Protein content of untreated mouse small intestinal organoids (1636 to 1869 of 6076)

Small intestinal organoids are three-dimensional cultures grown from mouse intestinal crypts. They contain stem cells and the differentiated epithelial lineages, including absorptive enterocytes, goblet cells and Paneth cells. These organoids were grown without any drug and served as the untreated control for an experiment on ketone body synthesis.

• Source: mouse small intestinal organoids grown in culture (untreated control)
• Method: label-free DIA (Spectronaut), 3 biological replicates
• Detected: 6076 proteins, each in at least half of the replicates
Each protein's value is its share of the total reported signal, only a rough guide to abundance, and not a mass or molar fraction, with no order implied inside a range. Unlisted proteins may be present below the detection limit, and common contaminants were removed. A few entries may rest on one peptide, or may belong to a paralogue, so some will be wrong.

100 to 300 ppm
• Acadvl Very long-chain specific acyl-CoA dehydrogenase, mitochondrial
• Acot7 Cytosolic acyl coenzyme A thioester hydrolase
• Acsl3 Fatty acid CoA ligase Acsl3
• Adsl Adenylosuccinate lyase
• Anxa5 Annexin A5
• Atp8b1 Phospholipid-transporting ATPase IC
• Bche Cholinesterase
• Bri3bp BRI3-binding protein
• Clta Clathrin light chain A
• Clybl Citramalyl-CoA lyase, mitochondrial
• Cnot1 CCR4-NOT transcription complex subunit 1
• Copg2 Coatomer subunit gamma-2
• Cops2 COP9 signalosome complex subunit 2
• Coro2a Coronin-2A
• Csk Tyrosine-protein kinase CSK
• Cstf2 Cleavage stimulation factor subunit 2
• Ctps1 CTP synthase 1
• Ddx47 Probable ATP-dependent RNA helicase DDX47
• Dis3 Exosome complex exonuclease RRP44
• Dnajc9 DnaJ homolog subfamily C member 9
• Edc4 Enhancer of mRNA-decapping protein 4
• Edf1 Endothelial differentiation-related factor 1
• Faf2 FAS-associated factor 2
• Fam136a Protein FAM136A
• Fuca1 Tissue alpha-L-fucosidase
• Glyr1 Cytokine-like nuclear factor N-PAC
• Gorasp2 Golgi reassembly-stacking protein 2
• Gpatch4 G patch domain-containing protein 4
• Gtpbp4 GTP-binding protein 4
• Ilvbl 2-hydroxyacyl-CoA lyase 2
• Khk Ketohexokinase
• Lamp1 Lysosome-associated membrane glycoprotein 1
• Mad2l1 Mitotic spindle assembly checkpoint protein MAD2A
• Mrpl49 Large ribosomal subunit protein mL49
• Mrps5 Small ribosomal subunit protein uS5m
• Mrps9 Small ribosomal subunit protein uS9m
• Myo18a Unconventional myosin-XVIIIa
• Nampt Nicotinamide phosphoribosyltransferase
• Nat8f5 Probable N-acetyltransferase family 8 member 5
• Ndufs5 NADH dehydrogenase [ubiquinone] iron-sulfur protein 5
• Nup50 Nuclear pore complex protein Nup50
• Paip1 Polyadenylate-binding protein-interacting protein 1
• Pcyt1a Choline-phosphate cytidylyltransferase A
• Pfkp ATP-dependent 6-phosphofructokinase, platelet type
• Plp2 Proteolipid protein 2
• Plpbp Pyridoxal phosphate homeostasis protein
• Pmvk Phosphomevalonate kinase
• Prpf6 Pre-mRNA-processing factor 6
• Prrc2c Protein PRRC2C
• Psmd5 26S proteasome non-ATPase regulatory subunit 5
• Rab25 Ras-related protein Rab-25
• Ralb Ras-related protein Ral-B
• Raver1 Ribonucleoprotein PTB-binding 1
• Rps29 Small ribosomal subunit protein uS14
• Selenbp1 Methanethiol oxidase
• Slc25a20 Mitochondrial carnitine/acylcarnitine carrier protein
• Slc6a19 Sodium-dependent neutral amino acid transporter B(0)AT1
• Snrpa U1 small nuclear ribonucleoprotein A
• Snrpc U1 small nuclear ribonucleoprotein C
• Srp14 Signal recognition particle 14 kDa protein
• Stx12 Syntaxin-12
• Syngr2 Synaptogyrin-2
• Tfrc Transferrin receptor protein 1
• Thop1 Thimet oligopeptidase
• Tmem167a Protein kish-A
• Tradd Tumor necrosis factor receptor type 1-associated DEATH domain protein
• Trmt2a tRNA (uracil-5-)-methyltransferase homolog A
• Ufc1 Ubiquitin-fold modifier-conjugating enzyme 1
• Uqcc6 Ubiquinol-cytochrome c reductase complex assembly factor 6
• Vps26a Vacuolar protein sorting-associated protein 26A
• Vps36 Vacuolar protein-sorting-associated protein 36
• Wbp11 WW domain-binding protein 11
• Wnt5b Protein Wnt-5b

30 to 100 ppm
• Aaas Aladin
• Abcb7 Iron-sulfur clusters transporter ABCB7, mitochondrial
• Acad8 Isobutyryl-CoA dehydrogenase, mitochondrial
• Acmsd 2-amino-3-carboxymuconate-6-semialdehyde decarboxylase
• Acp6 Lysophosphatidic acid phosphatase type 6
• Actl6a Actin-like protein 6A
• Actr1a Alpha-centractin
• Actr1b Beta-centractin
• Alg8 Dolichyl pyrophosphate Glc1Man9GlcNAc2 alpha-1,3-glucosyltransferase
• Ampd2 AMP deaminase 2
• Aqp1 Aquaporin-1
• Arglu1 Arginine and glutamate-rich protein 1
• Arln Sarcoplasmic/endoplasmic reticulum calcium ATPase regulator ARLN
• Armc10 Armadillo repeat-containing protein 10
• Atxn2l Ataxin-2-like protein
• Bag6 Large proline-rich protein BAG6
• Bcap31 B-cell receptor-associated protein 31
• Casp8 Caspase-8
• Cbx1 Chromobox protein homolog 1
• Cd38 ADP-ribosyl cyclase/cyclic ADP-ribose hydrolase 1
• Cherp Calcium homeostasis endoplasmic reticulum protein
• Chmp3 Charged multivesicular body protein 3
• Cisd1 CDGSH iron-sulfur domain-containing protein 1
• Cisd2 CDGSH iron-sulfur domain-containing protein 2
• Col2a1 Collagen alpha-1(II) chain
• Creg1 Protein CREG1
• Crk Adapter molecule crk
• Cxadr Coxsackievirus and adenovirus receptor homolog
• Cyp2b19 Cytochrome P450 2B19
• Cyp2c40 Cytochrome P450 2C40
• Cyp3a11 Cytochrome P450 3A11
• Dach1 Dachshund homolog 1
• Ddah1 N(G),N(G)-dimethylarginine dimethylaminohydrolase 1
• Ddi2 Protein DDI1 homolog 2
• Ddx27 Probable ATP-dependent RNA helicase DDX27
• Dera Deoxyribose-phosphate aldolase
• Derl1 Derlin-1
• Dhcr24 Delta(24)-sterol reductase
• Dhrs7 Dehydrogenase/reductase SDR family member 7
• Dnajc8 DnaJ homolog subfamily C member 8
• Dynll1 Dynein light chain 1, cytoplasmic
• Ech1 Delta(3,5)-Delta(2,4)-dienoyl-CoA isomerase, mitochondrial
• Eif1ax Eukaryotic translation initiation factor 1A, X-chromosomal
• Eif2b4 Translation initiation factor eIF2B subunit delta
• Eif5b Eukaryotic translation initiation factor 5B
• Eipr1 EARP and GARP complex-interacting protein 1
• Elovl1 Very long chain fatty acid elongase 1
• Elp1 Elongator complex protein 1
• Endog Endonuclease G, mitochondrial
• Eny2 Transcription and mRNA export factor ENY2
• Ethe1 Persulfide dioxygenase ETHE1, mitochondrial
• Etv6 Transcription factor ETV6
• Exosc8 Exosome complex component RRP43
• Fgfr2 Fibroblast growth factor receptor 2
• Flii Protein flightless-1 homolog
• Fxr1 RNA-binding protein FXR1
• Ghrl Appetite-regulating hormone
• Gucy2c Guanylyl cyclase C
• Hira Protein HIRA
• Hspbp1 Hsp70-binding protein 1
• Htatip2 Protein HTATIP2
• Igf2bp1 Insulin-like growth factor 2 mRNA-binding protein 1
• Ilk Scaffold protein ILK
• Klk1 Kallikrein-1
• Kpna3 Importin subunit alpha-4
• Kras GTPase KRas
• Lig3 DNA ligase 3
• Lman1 Protein ERGIC-53
• Lnpep Leucyl-cystinyl aminopeptidase
• Lrba Lipopolysaccharide-responsive and beige-like anchor protein
• Lrrc47 Leucine-rich repeat-containing protein 47
• Lsm7 U6 snRNA-associated Sm-like protein LSm7
• Luc7l Putative RNA-binding protein Luc7-like 1
• Lyz2 Lysozyme C-2
• Man2b1 Lysosomal alpha-mannosidase
• Matr3 Matrin-3
• Mep1b Meprin A subunit beta
• Mesd LRP chaperone MESD
• Metap1 Methionine aminopeptidase 1
• Mettl8 tRNA N(3)-cytidine methyltransferase METTL8, mitochondrial
• Mme Neprilysin
• Mrpl20 Large ribosomal subunit protein bL20m
• Mrpl40 Large ribosomal subunit protein mL40
• Mrps15 Small ribosomal subunit protein uS15m
• Mrps17 Small ribosomal subunit protein uS17m
• Msh6 DNA mismatch repair protein Msh6
• Mydgf Myeloid-derived growth factor
• Myo5b Unconventional myosin-Vb
• Naa15 N-alpha-acetyltransferase 15, NatA auxiliary subunit
• Ncapd2 Condensin complex subunit 1
• Nckap1 Nck-associated protein 1
• Ndufa11 NADH dehydrogenase [ubiquinone] 1 alpha subcomplex subunit 11
• Ndufa5 NADH dehydrogenase [ubiquinone] 1 alpha subcomplex subunit 5
• Ndufb1 NADH dehydrogenase [ubiquinone] 1 beta subcomplex subunit 1
• Ndufb2 NADH dehydrogenase [ubiquinone] 1 beta subcomplex subunit 2, mitochondrial
• Nhp2 H/ACA ribonucleoprotein complex subunit 2
• Nln Neurolysin, mitochondrial
• Nrdc Nardilysin
• Nudt5 ADP-sugar pyrophosphatase
• Nup62 Nuclear pore glycoprotein p62
• Pbk Lymphokine-activated killer T-cell-originated protein kinase
• Pde12 2',5'-phosphodiesterase 12
• Pdhx Pyruvate dehydrogenase protein X component, mitochondrial
• Pin4 Peptidyl-prolyl cis-trans isomerase NIMA-interacting 4
• Pisd Phosphatidylserine decarboxylase proenzyme, mitochondrial
• Pitrm1 Presequence protease, mitochondrial
• Polr1c DNA-directed RNA polymerases I and III subunit RPAC1
• Postn Periostin
• Ppp6r3 Serine/threonine-protein phosphatase 6 regulatory subunit 3
• Prdx4 Peroxiredoxin-4
• Ptges2 Prostaglandin E synthase 2
• Pus1 Pseudouridylate synthase 1 homolog
• Pycr2 Pyrroline-5-carboxylate reductase 2
• Rabif Guanine nucleotide exchange factor MSS4
• Ranbp2 E3 SUMO-protein ligase RanBP2
• Rap1a Ras-related protein Rap-1A
• Rfc2 Replication factor C subunit 2
• Rfc4 Replication factor C subunit 4
• Rpl37a Large ribosomal subunit protein eL43
• Rpp30 Ribonuclease P protein subunit p30
• Rps27a Ubiquitin-ribosomal protein eS31 fusion protein
• Rrm1 Ribonucleoside-diphosphate reductase large subunit
• Rtn3 Reticulon-3
• Scaf8 SR-related and CTD-associated factor 8
• Scfd1 Sec1 family domain-containing protein 1
• Scly Selenocysteine lyase
• Sdhd Succinate dehydrogenase [ubiquinone] cytochrome b small subunit, mitochondrial
• Septin5 Septin-5
• Septin9 Septin-9
• Sf3a2 Splicing factor 3A subunit 2
• Smpd2 Sphingomyelin phosphodiesterase 2
• Smyd3 Histone-lysine N-methyltransferase SMYD3
• Snx1 Sorting nexin-1
• Snx2 Sorting nexin-2
• Sqle Squalene monooxygenase
• Srsf9 Serine/arginine-rich splicing factor 9
• Stub1 E3 ubiquitin-protein ligase CHIP
• Tamm41 Phosphatidate cytidylyltransferase, mitochondrial
• Tax1bp3 Tax1-binding protein 3
• Tcerg1 Transcription elongation regulator 1
• Timm22 Mitochondrial import inner membrane translocase subunit Tim22
• Tmem109 Voltage-gated monoatomic cation channel TMEM109
• Tmlhe Trimethyllysine dioxygenase, mitochondrial
• Tor1aip2 Torsin-1A-interacting protein 2
• Tpp1 Tripeptidyl-peptidase 1
• Trio Triple functional domain protein
• Trmt112 Multifunctional methyltransferase subunit TRM112-like protein
• Tsfm Elongation factor Ts, mitochondrial
• Tsg101 Tumor susceptibility gene 101 protein
• Tsr1 Pre-rRNA-processing protein TSR1 homolog
• Ttn Titin
• Tuba3a Tubulin alpha-3 chain
• Tut7 Terminal uridylyltransferase 7
• Uap1l1 UDP-N-acetylhexosamine pyrophosphorylase-like protein 1
• Ubap2l Ubiquitin-associated protein 2-like
• Uchl3 Ubiquitin carboxyl-terminal hydrolase isozyme L3
• Usp7 Ubiquitin carboxyl-terminal hydrolase 7
• Vamp3 Vesicle-associated membrane protein 3
• Yme1l1 ATP-dependent zinc metalloprotease YME1L1
• Ythdf3 YTH domain-containing family protein 3
• Zc3h15 Zinc finger CCCH domain-containing protein 15